== At5g64850, (thale cress) hypothetical protein, Arabidopsis thaliana ==

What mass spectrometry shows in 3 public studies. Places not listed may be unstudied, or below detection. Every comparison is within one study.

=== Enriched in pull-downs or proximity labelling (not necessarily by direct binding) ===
  TurboID-YFP-LTI6b pull-down vs no-bait background control, in Col-0 — streptavidin pull-downs from 5-day-old Arabidopsis thaliana whole seedlings — quantified only in Col-0 LTI6b bait (n=3)
  TurboID-YFP-LTI6b pull-down vs untagged Col-0 background — streptavidin pull-downs from biotin-treated Col-0 seedlings expressing TurboID-YFP-LTI6b vs streptavidin pull-downs from biotin-treated Col-0 seedlings without TurboID construct — quantified only in LTI6b in Col-0 (n=3)
  TurboID-YFP-LTI6b pull-down vs untagged rhm1-1 background — streptavidin pull-downs from biotin-treated rhm1-1 mutant seedlings expressing TurboID-YFP-LTI6b vs streptavidin pull-downs from biotin-treated rhm1-1 mutant seedlings without TurboID construct — quantified only in LTI6b in rhm1-1 (n=3)
  TurboID-ROP6 pull-down vs TurboID-YFP alone, both mock-treated — streptavidin pull-downs from 7-day-old Arabidopsis thaliana seedlings expressing TurboID-Venus-ROP6 vs streptavidin pull-downs from 7-day-old Arabidopsis thaliana seedlings expressing TurboID-YFP — quantified only in ROP6 mock (n=3)
  TurboID-ROP6 pull-down vs TurboID-YFP alone, both IAA-treated — streptavidin pull-downs from 7-day-old Arabidopsis thaliana seedlings expressing TurboID-Venus-ROP6 vs streptavidin pull-downs from 7-day-old Arabidopsis thaliana seedlings expressing TurboID-YFP — 19x (n=3)
  NRL5-miniTurbo pull-down vs promoter-only YFP-miniTurbo, both on control plates — miniTurbo proximity-labelling pull-downs from Arabidopsis thaliana seedlings — 10x (n=6)
  NRL5 P335L-miniTurbo pull-down vs promoter-only YFP-miniTurbo, both on control plates — miniTurbo proximity-labelling pull-downs from Arabidopsis thaliana seedlings — 7.1x (n=6)